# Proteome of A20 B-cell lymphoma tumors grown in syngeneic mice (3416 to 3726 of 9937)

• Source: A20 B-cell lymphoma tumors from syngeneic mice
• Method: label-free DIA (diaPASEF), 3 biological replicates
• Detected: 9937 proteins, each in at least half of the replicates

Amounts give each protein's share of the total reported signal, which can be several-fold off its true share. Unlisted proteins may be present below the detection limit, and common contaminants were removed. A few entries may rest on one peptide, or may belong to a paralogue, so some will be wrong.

gene	accession	protein	share (ppm)	seen in
Map2k2	Q63932	Dual specificity mitogen-activated protein kinase kinase 2	33	3/3
Cwc15	Q9JHS9	Spliceosome-associated protein CWC15 homolog	33	3/3
Tradd	Q3U0V2	Tumor necrosis factor receptor type 1-associated DEATH domain protein	32	3/3
Commd2	Q8BXC6	COMM domain-containing protein 2	32	3/3
Ppp2r5c	Q60996	Serine/threonine-protein phosphatase 2A 56 kDa regulatory subunit gamma isoform	32	3/3
Tmem70	Q921N7	Transmembrane protein 70, mitochondrial	32	3/3
Daam1	Q8BPM0	Disheveled-associated activator of morphogenesis 1	32	3/3
Lpcat2	Q8BYI6	Lysophosphatidylcholine acyltransferase 2	32	3/3
Lgals8	Q9JL15	Galectin-8	32	3/3
Sqle	P52019	Squalene monooxygenase	32	3/3
Cep63	Q3UPP8	Centrosomal protein of 63 kDa	32	3/3
Ppp4r1	Q8K2V1	Serine/threonine-protein phosphatase 4 regulatory subunit 1	32	3/3
Amfr	Q9R049	E3 ubiquitin-protein ligase AMFR	32	3/3
Fnta	Q61239	Protein farnesyltransferase/geranylgeranyltransferase type-1 subunit alpha	32	3/3
Polg	P54099	DNA polymerase subunit gamma-1	32	3/3
Def6	Q8C2K1	Differentially expressed in FDCP 6	32	3/3
Uxs1	Q91XL3	UDP-glucuronic acid decarboxylase 1	32	3/3
Ccz1	Q8C1Y8	Vacuolar fusion protein CCZ1 homolog	32	3/3
Trappc1	Q5NCF2	Trafficking protein particle complex subunit 1	32	3/3
Sap30bp	Q02614	SAP30-binding protein	32	3/3
Ogfod3	Q9D136	2-oxoglutarate and iron-dependent oxygenase domain-containing protein 3	32	3/3
Slc6a6	O35316	Sodium- and chloride-dependent taurine transporter	32	3/3
Gapdhs	Q64467	Glyceraldehyde-3-phosphate dehydrogenase, testis-specific	32	3/3
Cbl	P22682	E3 ubiquitin-protein ligase CBL	32	3/3
Lrch4	Q921G6	Leucine-rich repeat and calponin homology domain-containing protein 4	32	3/3
Letmd1	Q924L1	LETM1 domain-containing protein 1	32	3/3
Rprd1a	Q8VDS4	Regulation of nuclear pre-mRNA domain-containing protein 1A	32	3/3
Senp3	Q9EP97	Sentrin-specific protease 3	32	3/3
Hscb	Q8K3A0	Iron-sulfur cluster co-chaperone protein HscB	32	3/3
Pole	Q9WVF7	DNA polymerase epsilon catalytic subunit A	32	3/3
Mrpl32	Q9DCI9	Large ribosomal subunit protein bL32m	32	3/3
Ttpal	Q9D3D0	Alpha-tocopherol transfer protein-like	32	3/3
Gfm2	Q8R2Q4	Ribosome-releasing factor 2, mitochondrial	32	3/3
Babam2	Q8K3W0	BRISC and BRCA1-A complex member 2	32	3/3
Isg20l2	Q3U1G5	Interferon-stimulated 20 kDa exonuclease-like 2	32	3/3
Ptk2b	Q9QVP9	Protein-tyrosine kinase 2-beta	32	3/3
Dcun1d5	Q9CXV9	DCN1-like protein 5	32	3/3
Tubgcp2	Q921G8	Gamma-tubulin complex component 2	32	3/3
Bbc3	Q99ML1	Bcl-2-binding component 3	32	3/3
Rnaseh2a	Q9CWY8	Ribonuclease H2 subunit A	32	3/3
Txn2	P97493	Thioredoxin, mitochondrial	32	3/3
Golph3	Q9CRA5	Golgi phosphoprotein 3	32	3/3
Cenpv	Q9CXS4	Centromere protein V	32	3/3
Arpc1a	Q9R0Q6	Actin-related protein 2/3 complex subunit 1A	32	3/3
Nfkb1	P25799	Nuclear factor NF-kappa-B p105 subunit	32	3/3
Memo1	Q91VH6	Protein MEMO1	32	3/3
Ptgr3	Q8BGC4	Prostaglandin reductase-3	32	3/3
Asf1b	Q9DAP7	Histone chaperone ASF1B	32	3/3
Nefm	P08553	Neurofilament medium polypeptide	32	3/3
Rft1	Q8C3B8	Man(5)GlcNAc(2)-PP-dolichol translocation protein RFT1	32	3/3
Mrc1	Q61830	Macrophage mannose receptor 1	32	3/3
Uxt	Q9WTZ0	Protein UXT	31	3/3
Pon1	P52430	Serum paraoxonase/arylesterase 1	31	3/3
Ccdc134	Q8C7V8	Coiled-coil domain-containing protein 134	31	3/3
Vps18	Q8R307	Vacuolar protein sorting-associated protein 18 homolog	31	3/3
Commd10	Q8JZY2	COMM domain-containing protein 10	31	3/3
Fam210a	Q8BGY7	Protein FAM210A	31	3/3
Araf	P04627	Serine/threonine-protein kinase A-Raf	31	3/3
Kif22	Q3V300	Kinesin-like protein KIF22	31	3/3
Smyd1	P97443	Histone-lysine N-methyltransferase Smyd1	31	2/3
Mbd2	Q9Z2E1	Methyl-CpG-binding domain protein 2	31	3/3
Rbm19	Q8R3C6	Probable RNA-binding protein 19	31	3/3
Gmfb	Q9CQI3	Glia maturation factor beta	31	3/3
Pnpo	Q91XF0	Pyridoxine-5'-phosphate oxidase	31	3/3
Eif3j1	Q3UGC7	Eukaryotic translation initiation factor 3 subunit J-A	31	3/3
Acp2	P24638	Lysosomal acid phosphatase	31	3/3
Wdfy4	E9Q2M9	WD repeat- and FYVE domain-containing protein 4	31	3/3
Kdm2a	P59997	Lysine-specific demethylase 2A	31	3/3
Ccdc22	Q9JIG7	Coiled-coil domain-containing protein 22	31	3/3
Gsta3	P30115	Glutathione S-transferase A3	31	3/3
Tubb2b	Q9CWF2	Tubulin beta-2B chain	31	3/3
Mrps10	Q80ZK0	Small ribosomal subunit protein uS10m	31	3/3
Tgtp2/Tgtp1	Q3T9E4	T-cell-specific guanine nucleotide triphosphate-binding protein 2	31	3/3
Usp47	Q8BY87	Ubiquitin carboxyl-terminal hydrolase 47	31	3/3
Ppp1r10	Q80W00	Serine/threonine-protein phosphatase 1 regulatory subunit 10	31	3/3
Ppcs	Q8VDG5	Phosphopantothenate--cysteine ligase	31	3/3
Mtmr3	Q8K296	Phosphatidylinositol-3,5-bisphosphate 3-phosphatase MTMR3	31	3/3
Slc38a2	Q8CFE6	Sodium-coupled neutral amino acid symporter 2	31	3/3
Chaf1a	Q9QWF0	Chromatin assembly factor 1 subunit A	31	3/3
Serping1	P97290	Plasma protease C1 inhibitor	31	3/3
Daglb	Q91WC9	Diacylglycerol lipase-beta	31	3/3
Klc1	O88447	Kinesin light chain 1	31	3/3
Mettl13	Q91YR5	eEF1A lysine and N-terminal methyltransferase	31	3/3
Cd79a	P11911	B-cell antigen receptor complex-associated protein alpha chain	31	3/3
Suds3	Q8BR65	Sin3 histone deacetylase corepressor complex component SDS3	31	3/3
Wwp1	Q8BZZ3	NEDD4-like E3 ubiquitin-protein ligase WWP1	31	3/3
Vcpip1	Q8CDG3	Deubiquitinating protein VCPIP1	31	3/3
C1qc	Q02105	Complement C1q subcomponent subunit C	31	3/3
Camk2g	Q923T9	Calcium/calmodulin-dependent protein kinase type II subunit gamma	31	3/3
Znrf3	Q5SSZ7	E3 ubiquitin-protein ligase ZNRF3	31	3/3
Chuk	Q60680	Inhibitor of nuclear factor kappa-B kinase subunit alpha	31	3/3
Cst3	P21460	Cystatin-C	31	3/3
Nek9	Q8K1R7	Serine/threonine-protein kinase Nek9	31	3/3
Tbk1	Q9WUN2	Serine/threonine-protein kinase TBK1	31	3/3
Pdpk1	Q9Z2A0	3-phosphoinositide-dependent protein kinase 1	31	3/3
Chrac1	Q9JKP8	Chromatin accessibility complex protein 1	31	3/3
Nacc1	Q7TSZ8	Nucleus accumbens-associated protein 1	31	3/3
Vps13c	Q8BX70	Intermembrane lipid transfer protein VPS13C	31	3/3
Wdr55	Q9CX97	WD repeat-containing protein 55	31	3/3
Tdp1	Q8BJ37	Tyrosyl-DNA phosphodiesterase 1	31	3/3
Nrbp1	Q99J45	Nuclear receptor-binding protein	30	3/3
Bacc1	Q9DCT6	BPTF-associated chromatin complex component 1	30	3/3
Rabgap1l	A6H6A9	Rab GTPase-activating protein 1-like	30	3/3
Nudt8	Q9CR24	Mitochondrial coenzyme A diphosphatase NUDT8	30	3/3
Ahcyl1	Q80SW1	S-adenosylhomocysteine hydrolase-like protein 1	30	3/3
Cd22	P35329	B-cell receptor CD22	30	3/3
Rbm7	Q9CQT2	RNA-binding protein 7	30	3/3
Aasdhppt	Q9CQF6	L-aminoadipate-semialdehyde dehydrogenase-phosphopantetheinyl transferase	30	3/3
Ddah2	Q99LD8	Putative hydrolase DDAH2	30	3/3
Plxnb3	Q9QY40	Plexin-B3	30	3/3
Anapc7	Q9WVM3	Anaphase-promoting complex subunit 7	30	3/3
Tpst1	O70281	Protein-tyrosine sulfotransferase 1	30	3/3
Exo1	Q9QZ11	Exonuclease 1	30	3/3
Pet117	P0DJF2	Protein PET117 homolog, mitochondrial	30	3/3
Arhgef7	Q9ES28	Rho guanine nucleotide exchange factor 7	30	3/3
Slbp	P97440	Histone RNA hairpin-binding protein	30	3/3
Mrrf	Q9D6S7	Ribosome-recycling factor, mitochondrial	30	3/3
Hp	Q61646	Haptoglobin	30	3/3
Drp2	Q05AA6	Dystrophin-related protein 2	30	3/3
Tfam	P40630	Transcription factor A, mitochondrial	30	3/3
Chid1	Q922Q9	Chitinase domain-containing protein 1	30	3/3
Fam114a2	Q8VE88	Protein FAM114A2	30	3/3
Glrx	Q9QUH0	Glutaredoxin-1	30	3/3
Rbm45	Q8BHN5	RNA-binding protein 45	30	3/3
Cln5	Q3UMW8	Bis(monoacylglycero)phosphate synthase CLN5	30	3/3
Ints6	Q6PCM2	Integrator complex subunit 6	30	3/3
Dock11	A2AF47	Dedicator of cytokinesis protein 11	30	3/3
Map4k4	P97820	Mitogen-activated protein kinase kinase kinase kinase 4	30	3/3
Gsk3a	Q2NL51	Glycogen synthase kinase-3 alpha	30	3/3
Usp8	Q80U87	Ubiquitin carboxyl-terminal hydrolase 8	30	3/3
Tmbim6	Q9D2C7	Bax inhibitor 1	30	3/3
Slc25a51	Q5HZI9	Mitochondrial nicotinamide adenine dinucleotide transporter SLC25A51	30	3/3
Acp6	Q8BP40	Lysophosphatidic acid phosphatase type 6	30	3/3
Prpf39	Q8K2Z2	Pre-mRNA-processing factor 39	30	3/3
Parp9	Q8CAS9	Protein mono-ADP-ribosyltransferase PARP9	30	3/3
Krt18	P05784	Keratin, type I cytoskeletal 18	30	3/3
Sqor	Q9R112	Sulfide:quinone oxidoreductase, mitochondrial	30	3/3
Hint2	Q9D0S9	Adenosine 5'-monophosphoramidase HINT2	30	3/3
Echdc2	Q3TLP5	Enoyl-CoA hydratase domain-containing protein 2, mitochondrial	30	3/3
Stn1	Q8K2X3	CST complex subunit STN1	30	3/3
Trim56	Q80VI1	E3 ubiquitin-protein ligase TRIM56	30	3/3
Rmc1	Q8VC42	Regulator of MON1-CCZ1 complex	30	3/3
Ints8	Q80V86	Integrator complex subunit 8	30	3/3
Zng1	Q8VEH6	Zinc-regulated GTPase metalloprotein activator 1	30	3/3
Dolpp1	Q9JMF7	Dolichyldiphosphatase 1	30	3/3
Cd274	Q9EP73	Programmed cell death 1 ligand 1	30	3/3
Tnc	Q80YX1	Tenascin	30	3/3
Rnf7	Q9WTZ1	RING-box protein 2	30	3/3
Ptpn23	Q6PB44	Tyrosine-protein phosphatase non-receptor type 23	30	3/3
Ano10	Q8BH79	Anoctamin-10	30	3/3
Htt	P42859	Huntingtin	30	3/3
Tbce	Q8CIV8	Tubulin-specific chaperone E	30	3/3
D2hgdh	Q8CIM3	D-2-hydroxyglutarate dehydrogenase, mitochondrial	30	3/3
Smad1	P70340	Mothers against decapentaplegic homolog 1	29	3/3
Sgpp1	Q9JI99	Sphingosine-1-phosphate phosphatase 1	29	3/3
Nom1	Q3UFM5	Nucleolar MIF4G domain-containing protein 1	29	3/3
Vps45	P97390	Vacuolar protein sorting-associated protein 45	29	3/3
Mtf2	Q02395	Metal-response element-binding transcription factor 2	29	3/3
Tp53bp1	P70399	TP53-binding protein 1	29	3/3
Morc3	F7BJB9	MORC family CW-type zinc finger protein 3	29	3/3
Aldh4a1	Q8CHT0	Delta-1-pyrroline-5-carboxylate dehydrogenase, mitochondrial	29	3/3
Cwc27	Q3TKY6	Spliceosome-associated protein CWC27 homolog	29	3/3
Helz	Q6DFV5	Probable helicase with zinc finger domain	29	3/3
Endog	O08600	Endonuclease G, mitochondrial	29	3/3
Dhrs13	Q5SS80	Dehydrogenase/reductase SDR family member 13	29	3/3
Plvap	Q91VC4	Plasmalemma vesicle-associated protein	29	3/3
Mtatp6	P00848	ATP synthase F(0) complex subunit a	29	3/3
Ly86	O88188	Lymphocyte antigen 86	29	3/3
Hmgcs2	P54869	Hydroxymethylglutaryl-CoA synthase, mitochondrial	29	3/3
Gga3	Q8BMI3	ADP-ribosylation factor-binding protein GGA3	29	3/3
Fitm2	P59266	Acyl-coenzyme A diphosphatase FITM2	29	3/3
Casp2	P29594	Caspase-2	29	3/3
Phf8	Q80TJ7	Histone lysine demethylase PHF8	29	3/3
Itfg2	Q91WI7	KICSTOR complex protein ITFG2	29	3/3
Gtf3c2	Q8BL74	General transcription factor 3C polypeptide 2	29	3/3
Atp2c1	Q80XR2	Calcium-transporting ATPase type 2C member 1	29	3/3
Fxn	O35943	Frataxin, mitochondrial	29	3/3
Col15a1	O35206	Collagen alpha-1(XV) chain	29	3/3
Commd3	Q63829	COMM domain-containing protein 3	29	3/3
Uck2	Q99PM9	Uridine-cytidine kinase 2	29	3/3
Atp9b	P98195	Probable phospholipid-transporting ATPase IIB	29	3/3
Abcb10	Q9JI39	ATP-binding cassette sub-family B member 10, mitochondrial	29	3/3
Lemd2	Q6DVA0	LEM domain-containing protein 2	29	3/3
Ubp1	Q811S7	Upstream-binding protein 1	29	3/3
Q9D937	Q9D937	Uncharacterized protein C11orf98 homolog	29	3/3
Snx9	Q91VH2	Sorting nexin-9	29	3/3
Ubap2l	Q80X50	Ubiquitin-associated protein 2-like	29	3/3
Snapin	Q9Z266	SNARE-associated protein Snapin	29	3/3
Bmp2k	Q91Z96	BMP-2-inducible protein kinase	29	3/3
Med1	Q925J9	Mediator of RNA polymerase II transcription subunit 1	29	3/3
Nedd4l	Q8CFI0	E3 ubiquitin-protein ligase NEDD4-like	29	3/3
Cd69	P37217	Early activation antigen CD69	29	3/3
Pld4	Q8BG07	5'-3' exonuclease PLD4	29	3/3
Ube2j1	Q9JJZ4	Ubiquitin-conjugating enzyme E2 J1	29	3/3
Elp4	Q9ER73	Elongator complex protein 4	29	3/3
Ccdc6	D3YZP9	Coiled-coil domain-containing protein 6	29	3/3
Dcaf10	A2AKB9	DDB1- and CUL4-associated factor 10	29	3/3
Tgfb1	P04202	Transforming growth factor beta-1 proprotein	29	3/3
Wdr11	Q8K1X1	WD repeat-containing protein 11	29	3/3
Casp7	P97864	Caspase-7	29	3/3
Ppp1r21	Q3TDD9	Protein phosphatase 1 regulatory subunit 21	29	3/3
Rpusd4	Q9CWX4	Pseudouridylate synthase RPUSD4, mitochondrial	29	3/3
H6pd	Q8CFX1	GDH/6PGL endoplasmic bifunctional protein	29	3/3
Ptk2	P34152	Focal adhesion kinase 1	29	3/3
Rrp7a	Q9D1C9	Ribosomal RNA-processing protein 7 homolog A	29	3/3
Ints5	Q8CHT3	Integrator complex subunit 5	29	3/3
Myo9b	Q9QY06	Unconventional myosin-IXb	29	3/3
Capn2	O08529	Calpain-2 catalytic subunit	29	3/3
Vwa8	Q8CC88	von Willebrand factor A domain-containing protein 8	29	3/3
Dnajc5	P60904	DnaJ homolog subfamily C member 5	29	3/3
Snx17	Q8BVL3	Sorting nexin-17	29	3/3
Trmt1l	A2RSY6	tRNA (guanine(27)-N(2))-dimethyltransferase	29	3/3
Mon2	Q80TL7	Protein MON2 homolog	29	3/3
Cks1b	P61025	Cyclin-dependent kinases regulatory subunit 1	29	3/3
Ccdc88a	Q5SNZ0	Girdin	29	3/3
Apaf1	O88879	Apoptotic protease-activating factor 1	29	3/3
Timm21	Q8CCM6	Mitochondrial import inner membrane translocase subunit Tim21	29	3/3
Rpap1	Q80TE0	RNA polymerase II-associated protein 1	29	3/3
Nudt3	Q9JI46	Diphosphoinositol polyphosphate phosphohydrolase 1	29	3/3
Myo1f	P70248	Unconventional myosin-If	29	3/3
Alox5ap	P30355	Arachidonate 5-lipoxygenase-activating protein	29	3/3
Fhl3	Q9R059	Four and a half LIM domains protein 3	29	3/3
Mpo	P11247	Myeloperoxidase	29	3/3
Stau1	Q9Z108	Double-stranded RNA-binding protein Staufen homolog 1	29	3/3
Rb1cc1	Q9ESK9	RB1-inducible coiled-coil protein 1	29	3/3
Znf800	Q0VEE6	Zinc finger protein 800	29	3/3
Itgav	P43406	Integrin alpha-V	29	3/3
Marchf11	Q8CBH7	E3 ubiquitin-protein ligase MARCHF11	29	3/3
Galk2	Q68FH4	N-acetylgalactosamine kinase	29	3/3
Sdcbp	O08992	Syntenin-1	29	3/3
Snx30	Q8CE50	Sorting nexin-30	29	3/3
Rp2	Q9EPK2	Protein XRP2	29	3/3
Golph3l	Q8R088	Golgi phosphoprotein 3-like	29	3/3
Rnaseh2b	Q80ZV0	Ribonuclease H2 subunit B	29	3/3
Snx4	Q91YJ2	Sorting nexin-4	28	3/3
Eci2	Q9WUR2	Enoyl-CoA delta isomerase 2	28	3/3
Asrgl1	Q8C0M9	Isoaspartyl peptidase/L-asparaginase	28	3/3
Ttc27	Q8CD92	Tetratricopeptide repeat protein 27	28	3/3
Prmt7	Q922X9	Protein arginine N-methyltransferase 7	28	3/3
Wdr33	Q8K4P0	pre-mRNA 3' end processing protein WDR33	28	3/3
Tmem126b	Q9D1R1	Complex I assembly factor TMEM126B, mitochondrial	28	3/3
Golm2	Q6P2L7	Protein GOLM2	28	3/3
Mapkapk2	P49138	MAP kinase-activated protein kinase 2	28	3/3
Naa40	Q8VE10	N-alpha-acetyltransferase 40	28	3/3
Uck1	P52623	Uridine-cytidine kinase 1	28	3/3
Scamp4	Q9JKV5	Secretory carrier-associated membrane protein 4	28	3/3
Diablo	Q9JIQ3	Diablo IAP-binding mitochondrial protein	28	3/3
Brd2	Q7JJ13	Bromodomain-containing protein 2	28	3/3
Gstm2	P15626	Glutathione S-transferase Mu 2	28	3/3
Ankle2	Q6P1H6	Ankyrin repeat and LEM domain-containing protein 2	28	3/3
Gtf3c5	Q8R2T8	General transcription factor 3C polypeptide 5	28	3/3
Tubgcp3	P58854	Gamma-tubulin complex component 3	28	3/3
Maoa	Q64133	Amine oxidase [flavin-containing] A	28	3/3
Ppil3	Q9D6L8	Peptidyl-prolyl cis-trans isomerase-like 3	28	3/3
Washc4	Q3UMB9	WASH complex subunit 4	28	3/3
Kat7	Q5SVQ0	Histone acetyltransferase KAT7	28	3/3
Adam9	Q61072	Disintegrin and metalloproteinase domain-containing protein 9	28	3/3
Lrch3	Q8BVU0	DISP complex protein LRCH3	28	3/3
Tmem192	Q9CXT7	Transmembrane protein 192	28	3/3
Ptcd2	Q8R3K3	Pentatricopeptide repeat-containing protein 2, mitochondrial	28	3/3
Hikeshi	Q9DD02	Protein Hikeshi	28	3/3
Iqcb1	Q8BP00	IQ calmodulin-binding motif-containing protein 1	28	3/3
Gipc1	Q9Z0G0	PDZ domain-containing protein GIPC1	28	3/3
Erbin	Q80TH2	Erbin	28	3/3
Orc2	Q60862	Origin recognition complex subunit 2	28	3/3
Ilk	O55222	Scaffold protein ILK	28	3/3
Atxn7l3b	Q3UD01	Ataxin-7-like protein 3B	28	3/3
Fbxo3	Q9DC63	F-box only protein 3	28	3/3
Osbpl9	A2A8Z1	Oxysterol-binding protein-related protein 9	28	3/3
Znf330	Q922H9	Zinc finger protein 330	28	3/3
Med14	A2ABV5	Mediator of RNA polymerase II transcription subunit 14	28	3/3
Tnfrsf26	P83626	Tumor necrosis factor receptor superfamily member 26	28	3/3
Cd84	Q18PI6	SLAM family member 5	28	3/3
Rab39b	Q8BHC1	Ras-related protein Rab-39B	28	3/3
Cog5	Q8C0L8	Conserved oligomeric Golgi complex subunit 5	28	3/3
Rragc	Q99K70	Ras-related GTP-binding protein C	28	3/3
Derl3	Q9D8K3	Derlin-3	28	3/3
Ncald	Q91X97	Neurocalcin-delta	28	3/3
Ifrd1	P19182	Interferon-related developmental regulator 1	28	3/3
Pik3r1	P26450	Phosphatidylinositol 3-kinase regulatory subunit alpha	28	3/3
Ap3s2	Q8BSZ2	AP-3 complex subunit sigma-2	28	3/3
Lipa	Q9Z0M5	Lysosomal acid lipase/cholesteryl ester hydrolase	28	3/3
Slc2a3	P32037	Solute carrier family 2, facilitated glucose transporter member 3	28	3/3
Vrk3	Q8K3G5	Serine/threonine-protein kinase VRK3	28	3/3
Ints2	Q80UK8	Integrator complex subunit 2	28	3/3
Tut4	B2RX14	Terminal uridylyltransferase 4	28	3/3
Morf4l1	P60762	Mortality factor 4-like protein 1	28	3/3
Tmem9b	Q9JJR8	Transmembrane protein 9B	28	3/3
Mcm3ap	Q9WUU9	Germinal-center associated nuclear protein	28	3/3
Kif3a	P28741	Kinesin-like protein KIF3A	28	3/3
Relb	Q04863	Transcription factor RelB	28	3/3
Myo5b	P21271	Unconventional myosin-Vb	28	3/3
Tmem201	A2A8U2	Transmembrane protein 201	28	3/3
Senp1	P59110	Sentrin-specific protease 1	28	3/3
Setd3	Q91WC0	Actin-histidine N-methyltransferase	27	3/3
Hsd17b7	O88736	3-keto-steroid reductase/17-beta-hydroxysteroid dehydrogenase 7	27	3/3
Kat8	Q9D1P2	Histone acetyltransferase KAT8	27	3/3
Kif15	Q6P9L6	Kinesin-like protein KIF15	27	3/3
Rbp1	Q00915	Retinol-binding protein 1	27	3/3
Apoh	Q01339	Beta-2-glycoprotein 1	27	3/3
Fanci	Q8K368	Fanconi anemia group I protein homolog	27	3/3
Terf2ip	Q91VL8	Telomeric repeat-binding factor 2-interacting protein 1	27	3/3
Larp4	Q8BWW4	La-related protein 4	27	3/3
Gltp	Q9JL62	Glycolipid transfer protein	27	3/3
Zc3h13	E9Q784	Zinc finger CCCH domain-containing protein 13	27	3/3
Eif4e2	Q8BMB3	Eukaryotic translation initiation factor 4E type 2	27	3/3
Use1	Q9CQ56	Vesicle transport protein USE1	27	3/3
Efhd1	Q9D4J1	EF-hand domain-containing protein D1	27	3/3
Map2k4	P47809	Dual specificity mitogen-activated protein kinase kinase 4	27	3/3
Brcc3	P46737	Lys-63-specific deubiquitinase BRCC36	27	3/3
Zc3h14	Q8BJ05	Zinc finger CCCH domain-containing protein 14	27	3/3